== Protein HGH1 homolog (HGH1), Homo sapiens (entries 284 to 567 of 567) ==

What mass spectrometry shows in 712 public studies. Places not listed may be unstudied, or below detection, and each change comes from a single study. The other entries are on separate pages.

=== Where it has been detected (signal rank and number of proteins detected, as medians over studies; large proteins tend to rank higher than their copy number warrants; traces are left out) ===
  liver endothelial cells  #3600 of 8400 (1 study)
  OECM-1 cells  #3200 of 6700 (1 study)
  umbilical vein endothelial cells  #3000 of 5900 (3 studies, 2200 to 3400)
  cerebral organoids  #3000 of 6100 (7 studies, 2000 to 4000)
  TT cells  #3500 of 8100 (1 study)
  OVCAR-3 cells  #3600 of 8700 (2 studies, 2200 to 5000)
  T-ALL cells  #3400 of 7500 (1 study)
  SK-N-BE(2) cells  #3200 of 6800 (2 studies, 2500 to 4000)
  Hs 578T cells  #2900 of 5600 (2 studies, 2900 to 3000)
  IGROV1 cells  #2800 of 5200 (1 study)
  gingival fibroblasts (Homo sapiens with Human alphaherpesvirus 1)  #2800 of 5200 (1 study)
  D283 Med cells  #3900 of 9600 (1 study)
  HMEC-1 cells  #2300 of 3300 (1 study)
  GAMG cells  #3300 of 7000 (2 studies, 2800 to 3800)
  OMM2.5 cells  #2300 of 3400 (1 study)
  pancreatic cancer cells  #3300 of 7000 (2 studies, 2600 to 4000)
  A549 cells (Homo sapiens with Influenza A virus)  #3300 of 7100 (4 studies, 1800 to 3700)
  Capan-2 cells  #2400 of 3600 (2 studies, 1500 to 3200)
  cardiac endothelial cells  #3700 of 8400 (1 study)
  gastric cancer cell lines  #3500 of 7500 (1 study)
  T cells  #2600 of 4200 (2 studies, 1800 to 3400)
  Caco-2 cells (Homo sapiens with Severe acute respiratory syndrome coronavirus 2)  #2900 of 5100 (4 studies, 2200 to 3600)
  Calu-3 cells (Homo sapiens with Severe acute respiratory syndrome coronavirus 2)  #3500 of 7400 (3 studies, 2200 to 4300)
  lentoid bodies  #3800 of 8700 (1 study)
  bone marrow plasma cells  #3100 of 5900 (1 study)
  naive T cells  #3000 of 5400 (1 study)
  CD4+ T cells  #3600 of 7700 (2 studies, 2200 to 4900)
  MDA-MB-468 cells  #3200 of 6200 (4 studies, 1700 to 3700)
  blastocyst  #3100 of 5800 (1 study)
  colorectal adenoma  #2900 of 5200 (2 studies, 2500 to 3400)
  MCF10A cells  #3500 of 7200 (5 studies, 1900 to 3900)
  tonsil  #2900 of 5000 (1 study)
  enteroids  #3300 of 6300 (1 study)
  DKFZ-BT40 cells  #3100 of 5600 (1 study)
  BLM cells  #3600 of 7700 (1 study)
  organotypic epidermis  #3400 of 6700 (1 study)
  A549-hACE2 cells (Homo sapiens with Severe acute respiratory syndrome coronavirus 2)  #3400 of 6700 (1 study)
  hepatic stellate cells  #3300 of 6400 (1 study)
  pelvis  #3100 of 5400 (1 study)
  SK-MEL-239 cells  #2900 of 4700 (1 study)
  ChiPS4 cells  #2600 of 3900 (1 study)
  mesenchymal stem cells  #3600 of 7200 (2 studies, 2600 to 4500)
  NT2-D1 cells  #2900 of 4800 (1 study)
  skin  #3100 of 5300 (2 studies, 2600 to 3600)
  LPS141 cells  #3400 of 6600 (1 study)
  WM239A cells  #3600 of 7200 (1 study)
  SW1990 cells  #3500 of 7000 (1 study)
  choroid plexus organoids  #3400 of 6300 (1 study)
  T2 cells  #2900 of 4700 (1 study)
  foreskin fibroblasts  #3600 of 7200 (1 study)
  iPSC-derived astrocytes (Homo sapiens with JC polyomavirus)  #3700 of 7600 (1 study)
  kidney tubular epithelial cells  #4100 of 9200 (1 study)
  SW480 cells  #3700 of 7400 (6 studies, 2200 to 4400)
  MEL202 R625G-DEG cells  #3800 of 7900 (1 study)
  Panc 10.05 cells  #3200 of 5500 (1 study)
  peripheral blood AML blasts  #3200 of 5500 (1 study)
  A549-hACE2 cells  #3500 of 6700 (1 study)
  colorectal tumor  #3900 of 8000 (2 studies, 3400 to 4300)
  pelvis bone marrow  #3200 of 5500 (1 study)
  induced neurons  #3800 of 7600 (3 studies, 3600 to 4200)
  colon organoids  #3700 of 7500 (1 study)
  LGG275 astrocytoma cells  #3200 of 5300 (1 study)
  iPSC-derived midbrain progenitor cells  #3500 of 6700 (1 study)
  blood outgrowth endothelial cells  #4000 of 8300 (1 study)
  peripheral blood leukemia cells  #3300 of 5600 (3 studies, 3200 to 3300)
  exocrine pancreas  #3600 of 6700 (1 study)
  iPSC-derived dopaminergic neurons  #4100 of 8800 (1 study)
  lung  #3800 of 7300 (4 studies, 2400 to 4100)
  vertebra  #3300 of 5700 (1 study)
  NCI-H1975 cells  #3900 of 7900 (1 study)
  pancreatic tumor  #4000 of 8200 (2 studies, 3800 to 4300)
  BT-20 cells  #3500 of 6000 (2 studies, 2400 to 4600)
  NCI-H2030 cells  #3400 of 5600 (2 studies, 3300 to 3400)
  liver  #3100 of 4900 (8 studies, middle half 2900 to 3400)
  NCI-H929 cells  #4100 of 8500 (1 study)
  HepG2 cells  #3700 of 6700 (13 studies, middle half 2900 to 3900)
  embryonic stem cells  #4100 of 8100 (4 studies, 2800 to 5100)
  glioblastoma cells  #3800 of 7200 (3 studies, 2200 to 3900)
  CD8+ CAR-T cells  #3600 of 6400 (1 study)
  kidney tubulointerstitium  #3700 of 6800 (1 study)
  intestinal epithelial cell monolayers  #3400 of 5500 (1 study)
  DKFZ-BT66 cells  #3500 of 5700 (1 study)
  glioma stem cells  #4200 of 8500 (2 studies, 2300 to 6100)
  embryoid bodies  #3900 of 7200 (1 study)
  endothelial colony forming cells  #4200 of 8300 (1 study)
  luminal progenitor cells  #3500 of 5800 (1 study)
  N/TERT keratinocytes  #3200 of 4700 (1 study)
  HPNE cells  #3300 of 4900 (1 study)
  AML blasts  #3600 of 5800 (2 studies, 3400 to 3700)
  liver metastasis  #3900 of 7000 (1 study)
  pericytes (Homo sapiens with Human immunodeficiency virus 1 with Severe acute respiratory syndrome coronavirus 2)  #3800 of 6500 (1 study)
  SW620 cells  #4100 of 7300 (2 studies, 3800 to 4400)
  memory T cells  #3500 of 5500 (1 study)
  differentiated neural progenitor cells  #3700 of 5900 (1 study)
  iPSC-derived midbrain dopaminergic neurons  #4000 of 6800 (2 studies, 3900 to 4000)
  iPSC-derived neuronal cells  #4200 of 7600 (1 study)
  skin tumor  #3900 of 6500 (1 study)
  OV231 cells  #4100 of 7200 (1 study)
  articular chondrocytes  #4200 of 7200 (1 study)
  SUM159PT cells  #3700 of 5600 (5 studies, 1900 to 3900)
  vertebra bone marrow  #3600 of 5400 (1 study)
  KM12C cells  #4100 of 6800 (1 study)
  A549 cells (Homo sapiens with Simian adenovirus Y25 with Severe acute respiratory syndrome coronavirus 2)  #3900 of 6400 (1 study)
  Ewing sarcoma xenograft tumors (Homo sapiens with Mus musculus)  #3700 of 5600 (1 study)
  substantia nigra  #3600 of 5200 (1 study)
  DAOY cells  #3800 of 5900 (2 studies, 3000 to 4600)
  fibroblasts  #4300 of 7500 (2 studies, 4000 to 4600)
  HPAC cells  #3900 of 6100 (1 study)
  mammary xenograft tumor (Homo sapiens with Mus musculus)  #4500 of 8100 (1 study)
  transplanted colon organoids  #4100 of 6700 (1 study)
  brain organoids (Homo sapiens with Oropouche virus)  #3600 of 5200 (1 study)
  skull  #3600 of 5100 (1 study)
  iPSC-derived neural cells  #4500 of 8300 (1 study)
  MDA-MB-231-LM2 cells  #3700 of 5600 (1 study)
  germinal vesicle oocytes  #3900 of 6000 (1 study)
  RCC4 cells  #4000 of 6300 (1 study)
  tumor pericytes  #3800 of 5600 (1 study)
  iPSC-derived retinal pigment epithelium  #4400 of 7600 (1 study)
  LM2 cells  #4400 of 7400 (1 study)
  SK-N-BE(2) cells (Homo sapiens with Human alphaherpesvirus 3)  #3800 of 5600 (1 study)
  KYSE-270 cells  #4600 of 8300 (1 study)
  pericytes (Homo sapiens with Severe acute respiratory syndrome coronavirus 2)  #4100 of 6500 (1 study)
  THP-1 macrophages (Homo sapiens with Vaccinia virus)  #4400 of 7200 (1 study)
  iPSC-derived microglia  #4200 of 6700 (2 studies, 4100 to 4300)
  peripheral blood mononuclear cells  #4000 of 6100 (4 studies, 500 to 4100)
  breast  #4400 of 7300 (1 study)
  HFFF2 cells (Homo sapiens with Human betaherpesvirus 5)  #4300 of 6800 (1 study)
  iPSC-derived cardiac cells  #4400 of 6800 (1 study)
  K029A cells  #4300 of 6600 (1 study)
  patient-derived tumoroids  #4300 of 6600 (1 study)
  colon goblet cells  #4400 of 6800 (1 study)
  fibroblasts (Homo sapiens with Murine respirovirus)  #4600 of 7300 (1 study)
  Huh7 cells (Homo sapiens with SARS coronavirus)  #4300 of 6500 (1 study)
  Merkel cell carcinoma xenograft tumor (Homo sapiens with Mus musculus)  #5500 of 11000 (1 study)
  COR-L24 cells  #4900 of 8500 (1 study)
  2-cell embryo  #4200 of 6100 (1 study)
  Huh7 cells (Homo sapiens with MERS coronavirus)  #4500 of 6900 (1 study)
  pericytes  #4400 of 6500 (1 study)
  HFFF-TERT fibroblasts (Homo sapiens with Human betaherpesvirus 5)  #4800 of 7800 (1 study)
  pancreatic islets  #4600 of 6900 (1 study)
  GP2d cells  #4500 of 6700 (1 study)
  synovial membrane  #4600 of 7000 (1 study)
  pancreatic neuroendocrine neoplasm  #4700 of 7000 (1 study)
  HaCaT cells (Homo sapiens with Human alphaherpesvirus 1)  #4600 of 6600 (1 study)
  placenta barrier model  #4900 of 7000 (1 study)
  Flp-In T-REx 293 cells  #5300 of 8300 (1 study)
  ARPE-19 cells  #5500 of 8300 (1 study)
  prefrontal cortex  #5800 of 8500 (1 study)

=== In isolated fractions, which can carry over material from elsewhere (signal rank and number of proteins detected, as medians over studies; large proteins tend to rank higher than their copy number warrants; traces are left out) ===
  foreskin fibroblasts, cytoplasm  #1700 of 5900 (1 study)

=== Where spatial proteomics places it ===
  cytosol  U2OS cells, Flp-In 293 cells, HEK293 cells, SGBS adipocytes, THP-1 cells, CFBE41o- cells, A549 cells

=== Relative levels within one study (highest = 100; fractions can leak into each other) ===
  haematopoietic and lymphoid cancer cell lines 100, prostate cancer cell lines 77, pleura cancer cell lines 64, endometrium cancer cell lines 58, down to biliary tract cancer cell lines 35
  HCC1937 cells 100, BT-549 cells 59, HCC1599 cells 52, MDA-MB-453 cells 50, down to MDA-MB-231 cells 36
  KG-1 cells 100, SKM-1 cells 99, ME-1 cells 97, MOLM-13 cells 95, down to THP-1 cells 30
  A375 cells 100, SH-4 cells 95, SK-MEL-1 cells 77, RPMI-7951 cells 56, down to G-361 cells 33
  TT cells 100, KYSE-270 cells 45, COR-L24 cells 43, SU.86.86 cells 17
  SNU-182 cells 100, PH5CH hepatocytes 80, HLE cells 78, Hep3B cells 56, down to HepG2 cells 11
  K562 cells 100, Jurkat cells 76, SK-MEL-147 cells 48, NCI-H2030 cells 42, down to NCI-H1975 cells 34
  AsPC-1 cells 100, MIA PaCa-2 cells 53, PANC-1 cells 45, Panc 10.05 cells 42, down to HPAC cells 28
  RKO cells 100, Jurkat cells 41, K562 cells 39, A549 cells 33, down to LNCaP cells 8
  SNU-182 cells 100, PH5CM-LTb1 cells 90, PH5CH cells 80, PH5CH-LTm cells 79, down to HepG2 cells 11
  OVSAHO cells 100, KURAMOCHI cells 79, NIH:OVCAR-3 cells 66, ES-2 cells 65, down to IGROV1 cells 30
  fractions of neural stem cells: cytosol 100, whole 82, nucleus 27

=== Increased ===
  22Rv1 prostate cancer cells vs benign RWPE-1 cells, both in MEM [human 22Rv1 prostate cancer cells vs human RWPE-1 benign prostate epithelial cells]: 2.6x (n=3)
  EBV infection (4 days) vs uninfected [primary B cells isolated from human peripheral blood and cultured]: 1.5x (n=3)
  triple-negative breast tumor vs matched adjacent non-tumor tissue [surgically resected breast tissue from patients with triple-negative breast cancer]: 1.8x (n=9)
  BT-549 triple-negative breast cancer cells vs non-tumorigenic MCF-10A cells [human BT-549 breast cancer cells vs human MCF-10A breast epithelial cells]: 2x (n=9)
  SARS-CoV-2 infection (24 h) vs mock [human Calu-3 cells]: 1.7x (n=3)
  48 h after BCR stimulation vs before stimulation [primary chronic lymphocytic leukemia B cells from peripheral blood of patients, cultured ex vivo]: 1.9x (n=6)
  96 h after BCR stimulation vs before stimulation [primary chronic lymphocytic leukemia B cells from peripheral blood of patients, cultured ex vivo]: 1.7x (n=6)
  neoplastic parenchyma vs histologically healthy acinar parenchyma [microdissected parenchymal regions of pancreas from pancreatic ductal adenocarcinoma patients]: 1.7x (n=9)
  invasive carcinoma vs FOXJ1-negative epithelium [laser-microdissected epithelial cells from human fallopian tube lesions and high-grade serous carcinoma]: 2x (n=6)
  heat shock vs control [crude chromatin fraction of human HEK293 cells]: 3.8x (n=3)
  heat shock followed by recovery vs control [crude chromatin fraction of human HEK293 cells]: 2.4x (n=3)
  MG132 vs DMSO in cysteine-free medium [human HEK293T cells]: 1.6x (n=4)
  HCMV infection (48 h) vs mock, in ZAP knockout cells [human HFF-1 foreskin fibroblasts]: 1.6x (n=4)
  H1N1 (MOI 5, 48 h) vs mock infection [human iPSC-derived (KOLF2.1J) neurons differentiated for 21 days]: 2.2x (n=3)
  HSV-1 (MOI 0.1, 5 days) vs mock infection [human iPSC-derived (KOLF2.1J) neurons differentiated for 21 days]: 1.7x (n=3)
  HSV-1 (MOI 1, 5 days) vs mock infection [human iPSC-derived (KOLF2.1J) neurons differentiated for 21 days]: 2.2x (n=3)
  chronic BRAF-inhibitor resistant vs parental, both DMSO-treated [human K029A melanoma cells]: 2.7x (n=3)
  imatinib-resistant ImR vs parental K562, both drug-free [human K562 chronic myeloid leukemia cells and their imatinib-resistant derivative ImR]: 1.6x (n=4)
  RUNX1 depletion vs control [RNA-crosslinked protein interphase (OOPS) from human KU812 cells]: 1.7x (n=3)
  hepatocellular carcinoma tumor vs adjacent non-tumor tissue [liver tissue from patients with hepatocellular carcinoma]: 1.7x (n=124)
  IGF1 supplementation vs none, day 3 of differentiation [primary human myotubes differentiated in culture from skeletal muscle myoblasts in serum-free medium]: 3x (n=4)
  IGF1 supplementation vs none, day 5 of differentiation [primary human myotubes differentiated in culture from skeletal muscle myoblasts in serum-free medium]: 2.1x (n=4)
  day 10 vs day 1 of differentiation, without IGF1 [primary human myotubes differentiated in culture from skeletal muscle myoblasts in serum-free medium]: 3.5x (n=4)
  PC3 prostate cancer cells vs benign RWPE-1 cells, both in MEM [human PC3 prostate cancer cells vs human RWPE-1 benign prostate epithelial cells]: 2.9x (n=3)
  day 18 vs day 0 of neuronal induction, 3D culture [human ReNcell neural stem cells differentiated into neurons]: 1.5x (n=2)
  rosiglitazone vs DMSO (8 days) [in vitro differentiated human SGBS adipocytes]: 1.7x (n=3)
  10 µM TBBPS vs DMSO (8 days) [in vitro differentiated human SGBS adipocytes]: 2.1x (n=4)
  etoposide-resistant WERI-ETOR vs parental WERI-RB1 [human WERI-RB1 retinoblastoma cells]: 1.7x (n=5)

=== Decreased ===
  6 Gy irradiation (48 h) vs untreated, in PBRM1 knockout cells [human 1BR3-hTERT immortalized fibroblasts]: 1.4x (n=2)
  bone marrow (immature) reticulocytes vs circulating reticulocytes [human bone marrow reticulocytes vs human circulating reticulocytes isolated from peripheral blood]: quantified only in circulating reticulocytes (n=4)
  Torin plus ATR inhibitor vs Torin alone [cultured human cells (FamB set)]: 1.4x (n=4)
  embryoid body differentiation vs undifferentiated stem cells [embryoid bodies differentiated from human H9 embryonic stem cells vs human H9 embryonic stem cells]: 1.4x (n=3)
  doxycycline-induced EWSR1-FLI1 knockdown vs untreated [human EW-1 Ewing sarcoma cells with doxycycline-inducible EWSR1-FLI1 shRNA]: 1.6x (n=3)
  miR-195-5p mimic vs negative control mimic [human HCT116 colorectal cancer cells]: 1.6x (n=3)
  miR-497-5p mimic vs negative control mimic [human HCT116 colorectal cancer cells]: 1.6x (n=3)
  AAV5 triple transfection (72 h) vs mock transfection [human FreeStyle 293-F (HEK293) suspension cells]: 1.8x (n=3)
  MRPS27 knockout vs wild type [human HEK293 cells]: 2x (n=4)
  MRPS31 knockout vs wild type [human HEK293 cells]: 2.6x (n=4)
  hypoxia (1% O2, 1 week) vs normoxia (21% O2) [human HEK293 wild-type cells]: 1.8x (n=3)
  chronic heat stress 39 °C for 1 day vs 37 °C, wild type [human HEK293T cells]: 1.9x (n=3)
  chronic heat stress 39 °C for 4 days vs 37 °C, wild type [human HEK293T cells]: 2.3x (n=3)
  chronic heat stress 39 °C for 1 day vs 37 °C, Hsp90α knockout [human HEK293T cells]: 1.7x (n=3)
  chronic heat stress 39 °C for 4 days vs 37 °C, Hsp90α knockout [human HEK293T cells]: 1.7x (n=3); this study has 2 more such comparisons
  NDUFB10 knockout vs wild type [human HEK293T cells]: 2.5x (n=3)
  AIFM1 knockout vs wild type [AIFM1 complex size-exclusion fractions (100-200 kDa) of lysates from human HEK293T cells]: quantified only in Wild type (n=4)
  miR-34a vs negative control siRNA [human HEK293T cells]: 1.3x (n=5)
  abasic-modified miR-34a vs negative control siRNA [human HEK293T cells]: 1.3x (n=5)
  high-dose deoxynivalenol vs DMSO vehicle [differentiated human HepaRG hepatocyte-like cells]: quantified only in DMSO control (n=4)
  sodium butyrate (0.5 mM, 5 days) vs undifferentiated [human HL-60 clone 15 cells]: 1.7x (n=4)
  sodium butyrate plus IL-5 (5 days) vs undifferentiated [human HL-60 clone 15 cells]: 1.5x (n=4)
  narciclasine (24 h) vs DMSO [human HMC3 microglial cells]: 1.8x (n=3)
  Torin2 (24 h) vs DMSO [human HMC3 microglial cells]: 1.7x (n=3)
  miR-940 overexpression vs control pre-miR transfection [human HT-1080 fibrosarcoma cells]: 1.7x (n=4)
  serum starvation (0.01% FBS, 1 day) vs complete medium [proliferative early-passage human IMR90 lung fibroblasts]: 1.6x (n=3)
  induced hepatocytes vs iPSCs, both control [induced hepatocytes differentiated from human iPSCs in culture vs human induced pluripotent stem cells]: 2.5x (n=5)
  Ngn2-induced neurons (18 days) vs hiPSCs [human hiPSC-derived Ngn2-induced neurons vs human hiPSCs]: 2.5x (n=2)
  differentiation time point 10 vs time point 1 [human iPSC-derived NGN2-induced glutamatergic neurons]: 3.6x (n=2)
  day 2 vs day 0 of neuronal differentiation [H9 human embryonic stem cells differentiating into induced neurons by NGN2 induction]: 1.5x (n=2)
  day 4 vs day 0 of neuronal differentiation [H9 human embryonic stem cells differentiating into induced neurons by NGN2 induction]: 1.5x (n=2)
  day 6 vs day 0 of neuronal differentiation [H9 human embryonic stem cells differentiating into induced neurons by NGN2 induction]: 1.3x (n=2)
  day 8 vs day 0 of neuronal differentiation [H9 human embryonic stem cells differentiating into induced neurons by NGN2 induction]: 1.5x (n=2); this study has 2 more such comparisons
  day 7 of neuronal induction vs undifferentiated iPSCs [human iPSC-derived cells carrying doxycycline-inducible NGN2, cultured feeder-free]: 2.3x (n=3)
  day 14 of neuronal induction vs undifferentiated iPSCs [human iPSC-derived cells carrying doxycycline-inducible NGN2, cultured feeder-free]: 1.7x (n=3)
  day 17 of differentiation vs day 0 [human induced pluripotent stem cells differentiated into keratinocytes in culture]: 1.8x (n=5)
  day 4 of differentiation vs day 0 iPSCs [human Ff-I01 iPSCs differentiated into hepatocyte-like cells in 2D culture]: 1.6x (n=2)
  day 7 of differentiation vs day 0 iPSCs [human Ff-I01 iPSCs differentiated into hepatocyte-like cells in 2D culture]: 1.9x (n=3)
  day 9 of differentiation vs day 0 iPSCs [human Ff-I01 iPSCs differentiated into hepatocyte-like cells in 2D culture]: 1.9x (n=3)
  day 11 of differentiation vs day 0 iPSCs [human Ff-I01 iPSCs differentiated into hepatocyte-like cells in 2D culture]: 2.1x (n=3); this study has 3 more such comparisons
  apical-out suspension culture vs Matrigel culture, both in differentiation medium for 6 days [human jejunal enteroids derived from adult stem cells]: 2.1x (n=4)
  pitavastatin (24 h) vs DMSO, in BRAF-inhibitor resistant cells [human K029A melanoma cells]: 1.3x (n=3)
  PMA vs untreated, in SNORD91A-inactivated cells [human K562 cells with SNORD91A gene inactivated]: 2x (n=4)
  day 15 of differentiation vs day 0, wild type [human LUHMES cells differentiated towards neurons in culture]: 2.9x (n=3)
  STARD7 shRNA knockdown vs control shRNA [human MCF7 breast cancer cells]: 2x (n=3)
  PLXNB2 siRNA knockdown vs control siRNA, both as clusters [human MDA-MB-231 breast cancer cells]: 1.7x (n=3)
  palbociclib (7 days) vs DMSO, in serum-containing medium [human MDA-MB-231 breast cancer cells]: 1.8x (n=2)
  palbociclib (7 days) vs DMSO, serum-free medium for the last 24 h [human MDA-MB-231 breast cancer cells]: 1.5x (n=3)
  palbociclib (7 days) vs DMSO [serum-free culture medium of human MDA-MB-231 breast cancer cells]: 1.6x (n=3)
  radioresistant vs parental (radiosensitive) [human MDA-MB-231 triple-negative breast cancer cells]: 2.5x (n=3)
  doxycycline-induced EWSR1-FLI1 knockdown vs untreated [human MHH-ES-1 Ewing sarcoma cells with doxycycline-inducible EWSR1-FLI1 shRNA]: 2.8x (n=3)
  PMA vs untreated [human MO3.13 oligodendroglial cell line]: 1.7x (n=3)
  differentiation medium vs proliferation medium [immortalized human skeletal muscle cells (7304.1 line) in differentiation medium vs immortalized human skeletal muscle cells (7304.1 line) in proliferation medium]: 2.2x (n=3)
  ALKAL2 with lorlatinib vs ALKAL2 alone, 24 h [human NB1 neuroblastoma cells]: 1.3x (n=2)
  5 uM brequinar (24 h) vs DMSO [human PaTu-8902 pancreatic cancer cells]: 1.4x (n=3)
  500 nM brequinar (7 days) vs DMSO [human PaTu-8902 pancreatic cancer cells]: 1.7x (n=3)
  5 uM brequinar (7 days) vs DMSO [human PaTu-8902 pancreatic cancer cells]: 1.8x (n=3)
  doxycycline-induced EWSR1-FLI1 knockdown vs untreated [human RD-ES Ewing sarcoma cells with doxycycline-inducible EWSR1-FLI1 shRNA]: 3x (n=3)
  palbociclib 6 days vs 2 days [human RPE1 cells arrested in G1 with palbociclib]: 1.3x (n=3)
  retinoic acid in 10% FBS for 6 days vs undifferentiated [human SH-SY5Y neuroblastoma cells]: 1.9x (n=3)
  retinoic acid then retinoic acid plus TPA in 10% FBS for 6 days vs undifferentiated [human SH-SY5Y neuroblastoma cells]: 2x (n=3)
  retinoic acid in 3% FBS for 6 days vs undifferentiated [human SH-SY5Y neuroblastoma cells]: 1.6x (n=3)
  retinoic acid then retinoic acid plus TPA in 3% FBS for 6 days vs undifferentiated [human SH-SY5Y neuroblastoma cells]: 1.5x (n=3)
  doxycycline-induced EWSR1-FLI1 knockdown vs untreated [human SK-ES-1 Ewing sarcoma cells with doxycycline-inducible EWSR1-FLI1 shRNA]: 1.6x (n=3)
  3D culture vs 2D culture [human SK-HEP-1 hepatocellular carcinoma cells]: 1.5x (n=4)
  2 days after wounding vs 1 day after wounding [full-thickness skin biopsies from leg wounds of healthy older adults]: 1.5x (n=14)
  7 days after wounding vs 1 day after wounding [full-thickness skin biopsies from leg wounds of healthy older adults]: 1.4x (n=14)
  500 nM decitabine vs untreated [human SKOV3-IP1 ovarian cancer cells]: 2.7x (n=3)
  SW620 vs SW480 cells [human SW620 colorectal adenocarcinoma cells vs human SW480 colorectal adenocarcinoma cells]: 1.5x (n=3)
  PMA-differentiated M0 macrophages vs undifferentiated THP-1 monocytes [PMA-differentiated human THP-1 macrophages vs human THP-1 cells]: 1.8x (n=3)
  prostratin vs untreated [human U1 promonocytic cells latently infected with HIV-1]: 1.3x (n=3)
  CPSF6 knockdown vs non-silencing control, both at 37 °C [human U-2 OS osteosarcoma cells]: 1.5x (n=4)

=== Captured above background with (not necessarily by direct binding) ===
  HA-EDEM2 pull-down vs empty vector pull-down [anti-HA pull-downs from human A375 melanoma cells]: 6.4x (n=3)
  SH-SZT2 pull-down (starved) vs SH-GFP pull-down [anti-Strep pull-downs from human HEK293 Flp-In T-REx cells inducibly expressing SH-tagged bait]: 7.1x (n=6)
  anti-CCT3 IP vs mock IgG IP, cytoplasmic fraction [pull-downs from the cytoplasmic fraction of DSP-crosslinked human HEK293-F cells]: quantified only in cytoplasm CCT3 (n=4)
  GlcNAz labeling vs no GlcNAz [GlcNAz click-chemistry pull-downs from human HEK293T cells]: 4.4x (n=3)
  APEX2-HspB2 with equimolar HspB3 vs APEX2-NLS control [streptavidin pull-downs of biotinylated proteins from human HEK293T cells]: 2.7x (n=2)
  FLAG-TRAF7 WD40 pull-down vs empty FLAG vector, with Tri1 1-128-Strep co-expressed [anti-FLAG pull-downs from human HEK293T cells co-expressing Tri1 residues 1-128-Strep]: quantified only in WD40 bait, Tri1 1-128 (n=3)
  POU5F1B-HA pull-down vs GFP control [anti-HA pull-downs from human HT29 colorectal cancer cells with doxycycline-induced transgene]: 2.1x (n=3)
  ATG7(2) pull-down vs uninduced control pull-down [anti-FLAG pull-downs from human Huh7 cells]: 2.3x (n=3)

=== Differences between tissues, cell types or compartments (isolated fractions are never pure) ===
  nucleus vs cytosol, resting cells [Homo sapiens CD4+ T cells]: 2.8x lower (n=3)
  membrane/organelle fraction vs cytosol, resting cells [Homo sapiens CD4+ T cells]: 2.7x lower (n=3)
  HepG2 cells vs PH5CH hepatocytes [Homo sapiens]: 7.3x lower (n=3)
  100,000 g pellet vs 10,000 g pellet [extracellular vesicles from conditioned medium of human Jurkat cells]: 2.5x lower (n=3)
  KURAMOCHI vs CAOV3 cells [Homo sapiens]: 1.9x higher (n=6)
  nucleus vs whole cell input [human neural stem cells]: 3x lower (n=4)
  nucleus vs cytosol [human neural stem cells]: 3.8x lower (n=4)
  PC3 vs 22RV1 cells, both vehicle controls in full medium [Homo sapiens]: 1.6x lower (n=2)
  RKO cells vs iPSCs [Homo sapiens]: 1.4x higher (n=3)

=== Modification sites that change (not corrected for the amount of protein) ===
  T388 phosphorylation (Q9BTY7): 10% serum (10 min) vs untreated [human cardiac myocytes (HCM) in culture]: 1.7x higher (n=4)
  T388 phosphorylation (Q9BTY7): USP7 inhibitor (2 h) vs untreated [human retinal pigment epithelial cells]: 1.3x higher (n=3)
  T388 phosphorylation (Q9BTY7): USP7 inhibitor (4 h) vs untreated [human retinal pigment epithelial cells]: 1.5x higher (n=2)
  T388 phosphorylation (Q9BTY7): DYRK1B-SFB overexpression (doxycycline, 36 h) vs DYRK1B control line [human RPE1 epithelial cells]: 1.5x higher (n=2)
  T388 phosphorylation (Q9BTY7): kinase-dead DYRK1A(K188R)-SFB vs wild-type DYRK1A-SFB overexpression [human RPE-1 retinal pigment epithelial cells]: 1.4x lower (n=4)